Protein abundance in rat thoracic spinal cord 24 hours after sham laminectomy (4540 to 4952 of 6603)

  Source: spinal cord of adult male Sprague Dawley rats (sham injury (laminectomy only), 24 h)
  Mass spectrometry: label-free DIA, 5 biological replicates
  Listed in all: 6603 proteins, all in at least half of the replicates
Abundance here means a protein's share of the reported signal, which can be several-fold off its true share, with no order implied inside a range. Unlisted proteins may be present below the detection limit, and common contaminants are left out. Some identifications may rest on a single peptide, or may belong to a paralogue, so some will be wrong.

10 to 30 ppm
  Abca3 Phospholipid-transporting ATPase ABCA3
  Abca5 Cholesterol transporter ABCA5
  Abhd17a Alpha/beta hydrolase domain-containing protein 17A
  Acacb acetyl-CoA carboxylase
  Actl6b Actin-like protein 6B
  Adck1 AarF domain-containing protein kinase 1
  Aebp1 Adipocyte enhancer-binding protein 1
  Afg1l AFG1-like ATPase
  Afg3l1 AFG3 (ATPase family gene 3)-like 1
  Agap2 Arf-GAP with GTPase, ANK repeat and PH domain-containing protein 2
  Agfg2 ArfGAP with FG repeats 2
  Ago3 Protein argonaute-3
  Akt1s1 AKT1 substrate 1
  Amn1 Protein AMN1 homolog
  Anapc5 Anaphase-promoting complex subunit 5
  Aox3 Aldehyde oxidase 3
  Apoh Beta-2-glycoprotein 1
  Arap1 Arf-GAP with Rho-GAP domain, ANK repeat and PH domain-containing protein 1
  Arb2a ARB2 cotranscriptional regulator A
  Arfgap2 ADP-ribosylation factor GTPase-activating protein 2
  Arhgdib Rho GDP dissociation inhibitor beta
  Armc9 LisH domain-containing protein ARMC9
  Armh3 Armadillo-like helical domain containing 3
  Arsl Steryl-sulfatase
  Ascc3 Activating signal cointegrator 1 complex subunit 3
  Asphd1 Aspartate beta-hydroxylase domain containing 1
  Atp11a Phospholipid-transporting ATPase
  Atp9b Probable phospholipid-transporting ATPase IIB
  B3galt5 Hexosyltransferase
  Babam1 BRISC and BRCA1-A complex member 1
  Bcl2l1 Bcl-2-like protein 1
  Bltp3b Bridge-like lipid transfer protein family member 3B
  Bmpr1b Serine/threonine-protein kinase receptor
  Borcs6 BLOC-1-related complex subunit 6
  Bri3bp Bri3 binding protein
  C4 Complement C4
  Cacna2d3 Voltage-dependent calcium channel subunit alpha-2/delta-3
  Card19 Caspase recruitment domain-containing protein 19
  Cbln1 Cerebellin-1
  Ccdc90b Coiled-coil domain-containing protein 90B, mitochondrial
  Cd2ap CD2-associated protein
  Cdc37l1 Hsp90 co-chaperone Cdc37-like 1
  Cemip2 hyaluronoglucosaminidase
  Cers4 Ceramide synthase 4
  Cfh Complement factor H
  Chka Choline kinase alpha
  Clip3 CAP-GLY domain containing linker protein 3
  Clvs2 Clavesin-2
  Cmtm7 CKLF-like MARVEL transmembrane domain containing 7
  Cnot10 CCR4-NOT transcription complex subunit 10
  Col4a1 Collagen type IV alpha 1 chain
  Commd8 COMM domain containing 8
  Cox4i2 Cytochrome c oxidase subunit 4 isoform 2, mitochondrial
  Cpamd8 C3 and PZP-like, alpha-2-macroglobulin domain containing 8
  Crlf3 Cytokine receptor-like factor 3
  Ctdsp1 protein-serine/threonine phosphatase
  Ctsh Pro-cathepsin H
  Cyth1 Cytohesin-1
  Dagla Diacylglycerol lipase-alpha
  Dbh Dopamine beta-hydroxylase
  Dcaf8 DDB1- and CUL4-associated factor 8
  Dennd6a DENN domain containing 6A
  Dera Deoxyribose-phosphate aldolase
  Dhx29 ATP-dependent RNA helicase DHX29
  Dis3 Exosome complex exonuclease RRP44
  Dlg3 Disks large homolog 3
  Dmwd DM1 locus, WD repeat containing
  Drp2 Dystrophin-related protein 2
  Dusp12 Dual specificity protein phosphatase 12
  Dynlt1 Dynein light chain Tctex-type 1
  Edf1 Endothelial differentiation-related factor 1
  Eif1a Eukaryotic translation initiation factor 1A
  Elapor2 Endosome-lysosome associated apoptosis and autophagy regulator family member 2
  Elmod1 ELMO domain containing 1
  Eng Endoglin
  ENSRNOG00000064118 Beta-adaptin appendage C-terminal subdomain domain-containing protein
  ENSRNOG00000069443 Heterogeneous nuclear ribonucleoprotein Q acidic domain-containing protein
  ENSRNOG00000069456 phosphopyruvate hydratase
  Entpd3 Ectonucleoside triphosphate diphosphohydrolase 3
  Evi5 Ecotropic viral integration site 5
  F8a1 40-kDa huntingtin-associated protein
  Fads1 Acyl-CoA (8-3)-desaturase
  Fam3c Protein FAM3C
  Fbln1 Fibulin-1
  Fga Fibrinogen alpha chain
  Fmn1 Formin 1
  Fmn2 Formin-2
  Frmd8 FERM domain-containing protein 8
  Galk2 N-acetylgalactosamine kinase
  Galns N-acetylgalactosamine-6-sulfatase
  Gbp2 Guanylate-binding protein 2
  Gfer FAD-linked sulfhydryl oxidase ALR
  Gid8 GID complex subunit 8 homolog
  Gjc1 Gap junction gamma-1 protein
  Glrx5 Glutaredoxin-related protein 5, mitochondrial
  Glyr1 Cytokine-like nuclear factor N-PAC
  Gpc5 Glypican 5
  Gramd4 GRAM domain-containing protein 4
  Grb14 Growth factor receptor-bound protein 14
  Grip2 Glutamate receptor-interacting protein 2
  Hars2 histidine--tRNA ligase
  Hddc3 Guanosine-3',5'-bis(diphosphate) 3'-pyrophosphohydrolase MESH1
  Heatr5b HEAT repeat-containing protein 5B
  Hikeshi Protein Hikeshi
  Hmga1 High mobility group protein HMG-I/HMG-Y
  Iba57 Iron-sulfur cluster assembly factor homolog
  Icam1 Intercellular adhesion molecule 1
  Inppl1 Phosphatidylinositol 3,4,5-trisphosphate 5-phosphatase 2
  Itga3 Integrin alpha-3
  Iws1 Protein IWS1 homolog
  Kcmf1 E3 ubiquitin-protein ligase KCMF1
  Kctd4 Potassium channel tetramerization domain containing 4
  Kif13b Kinesin family member 13B
  Krit1 Krev interaction trapped protein 1
  Larp7 La-related protein 7
  Lpin1 phosphatidate phosphatase
  Lrba Lipopolysaccharide-responsive and beige-like anchor protein
  Lrrc58 Leucine rich repeat containing 58
  Luc7l LUC7-like
  Luc7l2 RNA-binding protein Luc7-like
  Magi2 Membrane-associated guanylate kinase, WW and PDZ domain-containing protein 2
  Map1 T-kininogen 1
  Mboat2 Membrane-bound glycerophospholipid O-acyltransferase 2
  Mical1 [F-actin]-monooxygenase MICAL1
  Mid1ip1 Mid1-interacting protein 1
  Minpp1 Multiple inositol polyphosphate phosphatase 1
  Mipep Mitochondrial intermediate peptidase
  Mix23 Protein MIX23
  Mkln1 Muskelin
  Mpp3 MAGUK p55 subfamily member 3
  Mrpl1 Mitochondrial ribosomal protein L1
  Mrpl22 Large ribosomal subunit protein uL22m
  Mrpl27 Large ribosomal subunit protein bL27m
  Mrpl41 Large ribosomal subunit protein mL41
  Mrpl46 Large ribosomal subunit protein mL46
  Mrps15 Small ribosomal subunit protein uS15m
  Mrps16 Small ribosomal subunit protein bS16m
  Mrps2 Small ribosomal subunit protein uS2m
  Mrps24 Mitochondrial ribosomal protein S24
  Mtcl2 Microtubule crosslinking factor 2
  Mug1 Murinoglobulin-1
  Mvb12b Multivesicular body subunit 12B
  Nagk N-acetyl-D-glucosamine kinase
  Nectin1 Nectin-1
  Ngef Ephexin-1
  Nme7 Nucleoside diphosphate kinase homolog 7
  Nmnat2 Nicotinamide/nicotinic acid mononucleotide adenylyltransferase 2
  Nrp1 Neuropilin-1
  Nubpl Iron-sulfur cluster transfer protein NUBPL
  Nup210 Nuclear pore membrane glycoprotein 210
  Ogfr Opioid growth factor receptor
  Olfm2 Noelin-2
  Olfm3 Noelin-3
  Osbpl5 Oxysterol-binding protein
  Otud6b ubiquitinyl hydrolase 1
  Paqr4 Progestin and adipoQ receptor family member 4
  Pcdh1 Protocadherin 1
  Pcm1 Pericentriolar material 1
  Pde10a cAMP and cAMP-inhibited cGMP 3',5'-cyclic phosphodiesterase 10A
  Pdlim1 PDZ and LIM domain protein 1
  Pds5b Sister chromatid cohesion protein PDS5 homolog B
  Peds1 Plasmanylethanolamine desaturase 1
  Pex5 Peroxisomal targeting signal 1 receptor
  Phlpp2 PH domain leucine-rich repeat-containing protein phosphatase 2
  Pik3c2b Phosphatidylinositol-4-phosphate 3-kinase, catalytic subunit type 2 beta
  Plekha1 Pleckstrin homology domain containing A1
  Polr2a DNA-directed RNA polymerase subunit
  Polr2c DNA-directed RNA polymerase II subunit RPB3
  Ppcs Phosphopantothenate--cysteine ligase
  Ppp1r2 Protein phosphatase inhibitor 2
  Prkd1 Serine/threonine-protein kinase D1
  Prp4k Serine/threonine-protein kinase PRP4 homolog
  Psme1-ps1 Proteasome activator complex subunit 1
  Q642A4 UPF0598 protein C8orf82 homolog
  Q6AY72 UPF0449 protein C19orf25 homolog
  Rabl3 Rab-like protein 3
  Rad23a UV excision repair protein RAD23
  Rad50 DNA repair protein RAD50
  Rae1 mRNA export factor
  Reep3 Receptor expression-enhancing protein
  Retreg2 Reticulophagy regulator 2
  Rffl E3 ubiquitin-protein ligase rififylin
  Rit2 GTP-binding protein Rit2
  Rmnd5a Required for meiotic nuclear division 5 homolog A
  Rpl29 Large ribosomal subunit protein eL29
  Rprd1b Regulation of nuclear pre-mRNA domain-containing protein
  Samd4b Sterile alpha motif domain containing 4B
  Scn2a Sodium channel protein type 2 subunit alpha
  Sgpp1 Sphingosine-1-phosphate phosphatase 1
  Sgsm2 Small G protein signaling modulator 2
  Shtn1 Shootin-1
  Slc12a6 Solute carrier family 12, member 6
  Slc18a3 Vesicular acetylcholine transporter
  Slc23a2 Solute carrier family 23 member 2
  Slc25a40 Mitochondrial glutathione transporter SLC25A40
  Slc25a42 Mitochondrial coenzyme A transporter SLC25A42
  Slc35g2 Solute carrier family 35 member G2
  Slc38a2 Sodium-coupled neutral amino acid symporter 2
  Slc4a8 Electroneutral sodium bicarbonate exchanger 1
  Slc8a3 Sodium/calcium exchanger 3
  Smarca2 SWI/SNF related, matrix associated, actin dependent regulator of chromatin, subfamily a, member 2
  Smpd1 Sphingomyelin phosphodiesterase
  Smug1 Single-strand selective monofunctional uracil-DNA glycosylase
  Snx11 Sorting nexin 11
  Snx16 Sorting nexin-16
  Snx7 Sorting nexin 7
  Sqstm1 Sequestosome-1
  Stard5 StAR-related lipid transfer protein 5
  Supt16h FACT complex subunit
  Synpr Synaptoporin
  Taco1 Translational activator of cytochrome c oxidase 1
  Tcea1 Transcription elongation factor A protein 1
  Tceal6 Transcription elongation factor A like 3
  Tcerg1 Transcription elongation regulator 1
  Tcirg1 V-type proton ATPase subunit a
  Tfeb Transcription factor EB
  Thrap3 Thyroid hormone receptor-associated protein 3
  Timm17b Translocase of inner mitochondrial membrane 17b
  Tlcd3a TLC domain containing 3A
  Tle5 TLE family member 5
  Tmem178b Transmembrane protein 178B
  Tmem222 Transmembrane protein 222
  Tmem62 Transmembrane protein 62
  Top1 DNA topoisomerase 1
  Tpgs1 Tubulin polyglutamylase complex subunit 1
  Trip10 Cdc42-interacting protein 4
  Tspan7 Tetraspanin
  Ttc39c Tetratricopeptide repeat protein 39C
  Ttc9 Tetratricopeptide repeat domain 9
  Ttpal Alpha tocopherol transfer protein like
  Txndc15 Thioredoxin domain-containing protein 15
  Txnrd3 Thioredoxin reductase 3
  Uaca Uveal autoantigen with coiled-coil domains and ankyrin repeats
  Ube2h Ubiquitin-conjugating enzyme E2 H
  Ubxn1 UBX domain-containing protein 1
  Uck1 Uridine-cytidine kinase
  Vamp4 Vesicle-associated membrane protein 4
  Vps9d1 VPS9 domain containing 1
  Wasf2 Wiskott-Aldrich syndrome protein family member
  Wwp1 NEDD4-like E3 ubiquitin-protein ligase WWP1
  Ythdf2 YTH domain-containing family protein
  Zbtb20 Zinc finger and BTB domain-containing protein 20
  Zbtb8os Protein archease
  Zeb2 Zinc finger E-box-binding homeobox 2
  Znfx1 NFX1-type zinc finger-containing protein 1

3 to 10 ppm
  A0A8I6ASH5 Rab11 family-interacting protein 2
  Abcg2 Broad substrate specificity ATP-binding cassette transporter ABCG2
  Actn3 Actinin alpha 3
  Adcy8 Adenylate cyclase type 8
  Afm Afamin
  Alg3 Dol-P-Man:Man(5)GlcNAc(2)-PP-Dol alpha-1,3-mannosyltransferase
  Ano8 Anoctamin
  Ap1s1 AP complex subunit sigma
  Ap4e1 AP-4 complex subunit epsilon
  Becn1 Beclin-1
  Bin3 Bridging integrator 3
  Bola1 BolA-like protein 1
  C9orf72 Guanine nucleotide exchange factor C9orf72 homolog
  Carmil3 Capping protein, Arp2/3 and myosin-I linker protein 3
  Cartpt Cocaine- and amphetamine-regulated transcript protein
  Castor2 Cytosolic arginine sensor for mTORC1 subunit 2
  Cav2 Caveolin-2
  Cbr4 3-oxoacyl-[acyl-carrier-protein] reductase
  Cbx5 Cbx5 protein
  Cd163 Scavenger receptor cysteine-rich type 1 protein M130
  Cdc123 Translation initiation factor eIF2 assembly protein
  Cdh11 Cadherin 11
  Ciao2a Cytosolic iron-sulfur assembly component 2A
  Cmtr1 Cap-specific mRNA (nucleoside-2'-O-)-methyltransferase 1
  Cobll1 Cordon-bleu WH2 repeat protein-like 1
  Cog5 Conserved oligomeric Golgi complex subunit 5
  Cog8 Conserved oligomeric Golgi complex subunit 8
  Cpsf7 Cleavage and polyadenylation specificity factor subunit 7
  Cstpp1 Centriolar satellite-associated tubulin polyglutamylase complex regulator 1
  Ctnnbl1 Beta-catenin-like protein 1
  Cttnbp2 Cortactin-binding protein 2
  Cyp2j3 Cytochrome P450 2J3
  Ddx23 Probable ATP-dependent RNA helicase DDX23
  Ddx42 ATP-dependent RNA helicase DDX42
  Dennd11 DENN domain-containing protein 11
  Deptor DEP domain-containing mTOR-interacting protein
  Dgkg Diacylglycerol kinase gamma
  Dlgap1 Disks large-associated protein 1
  Dtx3 E3 ubiquitin-protein ligase
  Edc3 Enhancer of mRNA-decapping protein 3
  Eepd1 Endonuclease/exonuclease/phosphatase family domain-containing protein 1
  Elac2 Zinc phosphodiesterase ELAC protein 2
  Elp4 Elongator complex protein 4
  Eny2 Transcription and mRNA export factor ENY2
  Epg5 Ectopic P-granules 5 autophagy tethering factor
  Epha5 Ephrin type-A receptor 5
  Fam171a1 Family with sequence similarity 171, member A1
  Fam98b Family with sequence similarity 98, member B
  Fat1 FAT atypical cadherin 1
  Fbln2 Fibulin-2
  Fcgr1a High affinity immunoglobulin gamma Fc receptor I
  Fcgrt IgG receptor FcRn large subunit p51
  Fem1a Protein fem-1 homolog A
  Fen1 Flap endonuclease 1
  Fgd3 FYVE, RhoGEF and PH domain-containing protein 3
  Fgfr1op2 FGFR1 oncogene partner 2 homolog
  Fhl2 Four and a half LIM domains protein 2
  Gcc2 GRIP and coiled-coil domain-containing protein 2
  Ghdc GH3 domain containing
  Gosr1 Golgi SNAP receptor complex member 1
  Gpx8 Glutathione peroxidase
  H1f2 H1.2 linker histone, cluster member
  Hscb Iron-sulfur cluster co-chaperone protein HscB
  Igfbp5 Insulin-like growth factor-binding protein 5
  Igsf21 Immunoglobulin superfamily member 21
  Iqcb1 IQ calmodulin-binding motif-containing protein 1
  Kcnc4 Voltage-gated potassium channel KCNC4
  Lrch3 Leucine rich repeats and calponin homology domain containing 3
  Lrrc20 Leucine rich repeat containing 20
  Lrrc45 Leucine rich repeat containing 45
  Lrrc8c Volume-regulated anion channel subunit LRRC8C
  Map2k7 Dual specificity mitogen-activated protein kinase kinase 7
  Map3k12 Mitogen-activated protein kinase kinase kinase 12
  Meak7 MTOR-associated protein MEAK7
  Mff Mitochondrial fission factor
  Mfsd10 Major facilitator superfamily domain-containing protein 10
  Mgp Matrix Gla protein
  Mien1 Migration and invasion enhancer 1
  Mindy2 Ubiquitin carboxyl-terminal hydrolase
  Mindy3 Ubiquitin carboxyl-terminal hydrolase MINDY
  Mmrn2 Multimerin-2
  Mocs2 Molybdopterin synthase catalytic subunit
  Mpp7 MAGUK p55 subfamily member 7
  Mrpl58 Large ribosomal subunit protein mL62
  Mrps26 Small ribosomal subunit protein mS26
  Mrps6 Small ribosomal subunit protein bS6m
  Mt3 Metallothionein-3
  Mterf2 Transcription termination factor 2, mitochondrial
  Mthfd2l Bifunctional methylenetetrahydrofolate dehydrogenase/cyclohydrolase 2, mitochondrial
  Mtrex Exosome RNA helicase MTR4
  Myrf Myelin regulatory factor
  Ncbp2as2 NCBP2 antisense 2 (head to head)
  Ndfip1 NEDD4 family-interacting protein 1
  Nfix Nuclear factor 1
  Nif3l1 NIF3-like protein 1
  Ntmt1 N-terminal Xaa-Pro-Lys N-methyltransferase 1
  Ophn1 Oligophrenin-1
  Oprd1 Delta-type opioid receptor
  Optn Optineurin
  Os9 Protein OS-9
  Oxa1l OXA1L, mitochondrial inner membrane protein
  Pcif1 mRNA (2'-O-methyladenosine-N(6)-)-methyltransferase
  Pde2a cGMP-dependent 3',5'-cyclic phosphodiesterase
  Pelp1 Proline-, glutamic acid- and leucine-rich protein 1
  Pnma8b PNMA family member 8B
  Pnpla2 Patatin-like phospholipase domain-containing protein 2
  Pnpla7 Patatin-like phospholipase domain-containing protein 7
  Ppm1l Protein phosphatase 1L
  Prkcd Protein kinase C delta type
  Prrc2a Protein PRRC2A
  Psmb9 Proteasome subunit beta type-9
  Psmg3 Proteasome assembly chaperone 3
  Ptgis Prostacyclin synthase
  Ptp4a1 Protein tyrosine phosphatase type IVA 1
  Ptprj Receptor-type tyrosine-protein phosphatase eta
  Rab37 small monomeric GTPase
  Rapgef3 Rap guanine nucleotide exchange factor 3
  Rasgrf2 Ras-specific guanine nucleotide-releasing factor 2
  Rbm4b RNA-binding protein 4B
  Rbms1 RNA-binding motif, single-stranded-interacting protein 1
  Recql ATP-dependent DNA helicase Q1
  Reps1 RALBP1 associated Eps domain containing 1
  Rgs3 Regulator of G-protein signaling 3
  Rhbdd2 Rhomboid domain-containing protein 2
  Rictor RPTOR independent companion of MTOR, complex 2
  Rint1 RAD50-interacting protein 1
  Rps6kb2 Ribosomal protein S6 kinase
  Rtl1 Retrotransposon-like 1
  Rwdd4 RWD domain-containing protein 4
  Sart3 Squamous cell carcinoma antigen recognized by T-cells 3
  Scly Selenocysteine lyase
  Scn7a Sodium channel protein type 7 subunit alpha
  Scrn2 Secernin-2
  Sdhaf2 Succinate dehydrogenase assembly factor 2, mitochondrial
  Sec22a Vesicle-trafficking protein SEC22a
  Sephs1 Selenide, water dikinase 1
  Serinc3 Serine incorporator 3
  Shmt1 Serine hydroxymethyltransferase
  Slc30a1 Proton-coupled zinc antiporter SLC30A1
  Slc6a13 Sodium- and chloride-dependent GABA transporter 2
  Smyd3 Histone-lysine N-methyltransferase SMYD3
  Son Protein SON
  Stk25 Serine/threonine-protein kinase 25
  Stx17 Syntaxin-17
  Stx8 Syntaxin-8
  Tab3 TGF-beta activated kinase 1 (MAP3K7) binding protein 3
  Tex2 Testis expressed 2
  Tmem69 Transmembrane protein 69
  Tmprss5 Transmembrane protease serine 5
  Tnnt3 Troponin T, fast skeletal muscle
  Trappc14 Trafficking protein particle complex subunit 14
  Trip12 E3 ubiquitin-protein ligase TRIP12
  Tspan6 Tetraspanin
  Ttc4 Tetratricopeptide repeat domain 4
  Ttgn1 Trans-Golgi network integral membrane protein TGN38
  Ttyh3 Protein tweety homolog
  Ubl5 Ubiquitin-like protein 5
  Ubtf Nucleolar transcription factor 1
  Upf2 Regulator of nonsense transcripts 2
  Uprt Uracil phosphoribosyltransferase homolog
  Vasp Vasodilator-stimulated phosphoprotein
  Washc1 WASH complex subunit 1
  Washc2 WASH complex subunit 2
  Yap1 Transcriptional coactivator YAP1
  Yipf3 Protein YIPF3
  Zbed5 Zinc finger BED-type containing 5
  Zfyve16 Zinc finger FYVE domain-containing protein 16
  Zmynd19 Zinc finger MYND domain-containing protein 19